## ABHD17C – Alpha/beta hydrolase domain-containing protein 17C, Homo sapiens [Q6PCB6]

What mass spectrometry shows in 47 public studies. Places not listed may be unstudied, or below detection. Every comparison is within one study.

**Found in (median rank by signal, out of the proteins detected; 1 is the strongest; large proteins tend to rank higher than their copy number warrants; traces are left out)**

- colorectal cancer organoids — rank 2600 of 6200 (1 study)
- KM12C cells — rank 3000 of 6800 (1 study)
- head and neck squamous cell carcinoma tumor — rank 3600 of 9200 (1 study)
- sperm — rank 2700 of 5000 (1 study)
- KM12SM cells — rank 3500 of 6700 (1 study)
- germinal vesicle oocytes — rank 3400 of 6000 (1 study)
- jejunal enteroids — rank 3700 of 6700 (1 study)
- brain — rank 3600 of 6300 (1 study)
- intestinal epithelial cell monolayers — rank 3600 of 5500 (1 study)
- LS174T cells — rank 3900 of 6000 (1 study)
- LS1034 cells — rank 4400 of 7900 (1 study)
- NCI-H292 cells — rank 3900 of 6000 (1 study)
- TT cells — rank 4800 of 8100 (1 study)
- SW1463 cells — rank 5000 of 8600 (1 study)
- GP2d cells — rank 4300 of 6200 (1 study)
- HAP1 cells — rank 5200 of 8500 (2 studies, 4300 to 6100)
- prefrontal cortex — rank 5300 of 8500 (1 study)
- skin organoid epidermis — rank 4900 of 7100 (1 study)
- NCI-H1568 cells — rank 5000 of 7200 (1 study)
- MCF7 cells — rank 5200 of 7700 (2 studies, 4400 to 6100)
- SW620 cells — rank 5500 of 7900 (1 study)
- LS180 cells — rank 6600 of 11000 (1 study)
- colorectal tumor — rank 6500 of 10000 (1 study)
- MDA-MB-468 cells — rank 7300 of 11000 (1 study)

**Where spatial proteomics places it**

- plasma membrane (UniProt gives recycling endosome membrane and cell projection) — iNeurons

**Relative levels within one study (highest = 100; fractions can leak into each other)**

- large intestine cancer cell lines 100, urinary tract cancer cells 78, lung cancer cell lines 65, ovary cancer cell lines 54, down to bone cancer cell lines 29
- LCC2 cells 100, SK-BR-3 cells 74, HCC1954 cells 72, MCF7 cells 69, down to HCC1569 cells 47
- MCF7 cells 100, T47D cells 77, HCC1419 cells 73, SUM149PT cells 68, down to BT-20 cells 51
- HCC1937 cells 100, MDA-MB-231 cells 85, SUM185PE cells 74, MDA-MB-468 cells 68, down to BT-549 cells 57
- NALM-16 cells 100, COG-LL-394h cells 97, HPB-ALL cells 85, MHH-CALL-3 cells 72, down to DND-41 cells 18
- fractions of MDA-MB-231 cells: small extracellular vesicles 100, motile vesicles 39, blebbisomes 37

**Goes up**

- embryoid body differentiation vs undifferentiated stem cells — embryoid bodies differentiated from human HS980 embryonic stem cells vs human HS980 embryonic stem cells — 1.3x (n=3)
- neoplastic parenchyma vs histologically healthy acinar parenchyma — microdissected parenchymal regions of pancreas from pancreatic ductal adenocarcinoma patients — 3.2x (n=9)
- day 14 of neuronal induction vs undifferentiated iPSCs — human iPSC-derived cells carrying doxycycline-inducible NGN2, cultured feeder-free — 2.7x (n=3)
- day 14 of neuronal differentiation vs undifferentiated iPSCs — human KOLF2.1J iPSCs differentiated into neurons in culture — quantified only in day 14 (n=5)
- day 21 of neuronal differentiation vs undifferentiated iPSCs — human KOLF2.1J iPSCs differentiated into neurons in culture — quantified only in day 21 (n=5)
- day 28 of neuronal differentiation vs undifferentiated iPSCs — human KOLF2.1J iPSCs differentiated into neurons in culture — quantified only in day 28 (n=5)
- tamoxifen-resistant (TAMR) vs parental, both serum-starved and unstimulated — human MCF7 breast cancer cells — 3.9x (n=3)
- long-term estrogen-deprived (LTED) cells in their own estrogen-free medium vs parental cells in normal medium — human MCF7 breast cancer cells — 1.6x (n=3)
- tamoxifen-resistant (TAMR) cells with 4-hydroxytamoxifen vs parental cells in normal medium — human MCF7 breast cancer cells — 1.9x (n=3)
- long-term estrogen deprivation vs parental regular medium — human MCF7 breast cancer cells — 6.1x (n=3)
- DON vs untreated — human U1 promonocytic cells latently infected with HIV-1 — 1.4x (n=3)
- DON plus prostratin vs untreated — human U1 promonocytic cells latently infected with HIV-1 — 1.4x (n=3)
- DON vs untreated — human U937 promonocytic cells — 1.9x (n=3)
- DON plus prostratin vs untreated — human U937 promonocytic cells — 1.7x (n=3)

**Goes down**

- hydrogen peroxide (2 h, lysed 24 h later) vs untreated — proliferative early-passage human IMR90 lung fibroblasts — quantified only in untreated (n=3)
- day 2 vs day 0 of neuronal differentiation — H9 human embryonic stem cells differentiating into induced neurons by NGN2 induction — 1.6x (n=2)
- day 4 vs day 0 of neuronal differentiation — H9 human embryonic stem cells differentiating into induced neurons by NGN2 induction — 1.7x (n=2)
- day 6 vs day 0 of neuronal differentiation — H9 human embryonic stem cells differentiating into induced neurons by NGN2 induction — 1.3x (n=2)
- day 8 vs day 0 of neuronal differentiation — H9 human embryonic stem cells differentiating into induced neurons by NGN2 induction — 1.7x (n=2)
- day 12 vs day 0 of neuronal differentiation — H9 human embryonic stem cells differentiating into induced neurons by NGN2 induction — 1.4x (n=2)
- iPSC 201B7 vs parental dermal fibroblasts — human induced pluripotent stem cells 201B7 vs human dermal fibroblasts HDF1388 in culture — 4.1x (n=3)
- squamous cell carcinoma vs adenocarcinoma — early-stage non-small cell lung cancer tumours — 1.3x (n=32)
- large cell carcinoma vs adenocarcinoma — early-stage non-small cell lung cancer tumours — 1.4x (n=22)
- large cell neuroendocrine carcinoma vs adenocarcinoma — early-stage non-small cell lung cancer tumours — 1.6x (n=10)
- IFN-γ (24 h) vs no IFN-γ, both with negative control siRNA — human NCI-H1944 lung adenocarcinoma cells — 1.3x (n=3)
- differentiation for 10 days vs undifferentiated, wild type — human SH-SY5Y neuroblastoma cells — 1.7x (n=3)

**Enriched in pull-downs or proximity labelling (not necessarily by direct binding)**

- wild-type GCase pull-down vs empty vector control — anti-FLAG pull-downs from human Flp-In T-REx HEK293 cells inducibly expressing V5-FLAG-tagged GCase or empty vector — 5x (n=2)
- E326K GCase pull-down vs empty vector control — anti-FLAG pull-downs from human Flp-In T-REx HEK293 cells inducibly expressing V5-FLAG-tagged GCase or empty vector — 6x (n=2)
- L444P GCase pull-down vs empty vector control — anti-FLAG pull-downs from human Flp-In T-REx HEK293 cells inducibly expressing V5-FLAG-tagged GCase or empty vector — 4.9x (n=2)

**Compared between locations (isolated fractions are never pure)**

- milk fat globule membrane fraction vs intact milk fat globules — washed milk fat globules from human breast milk — 2.4x higher (n=12)
- MoVes vs small EVs — extracellular vesicles from human MDA-MB-231 breast cancer cells — 2.4x lower (n=3)

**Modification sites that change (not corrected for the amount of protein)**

- Y208 phosphorylation (Q6PCB6): 10% serum (10 min) vs untreated — human HaCaT cells — 2.2x lower (n=4)
- Y42 phosphotyrosine (Q6PCB6): ETC-159 (56 h) vs vehicle — orthotopic xenograft tumours of human HPAF-II pancreatic cancer cells in NSG mice — 2.6x higher (n=5)